Equus caballus IGHE, Immunoglobulin heavy constant epsilon

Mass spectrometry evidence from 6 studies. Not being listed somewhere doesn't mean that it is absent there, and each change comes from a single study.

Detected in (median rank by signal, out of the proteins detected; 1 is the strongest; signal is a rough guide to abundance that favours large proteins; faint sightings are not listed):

- right atrium: #1200 of 3900 (2 studies, 980 to 1300)
- left atrium: #1300 of 3100 (3 studies, 970 to 1700)
- right ventricle: #1700 of 4600 (1 study)
- common digital extensor tendon: #1500 of 3800 (1 study)
- endometrium: #1200 of 2000 (1 study)
- superficial digital flexor tendon: #1900 of 4600 (1 study)
- deep digital flexor tendon: #1900 of 3900 (1 study)
- left ventricle: #1800 of 3600 (2 studies, 1500 to 2100)

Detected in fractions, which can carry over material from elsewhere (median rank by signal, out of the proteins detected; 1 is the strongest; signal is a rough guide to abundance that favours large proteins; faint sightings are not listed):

- blood plasma, depleted of abundant proteins: #130 of 930 (1 study)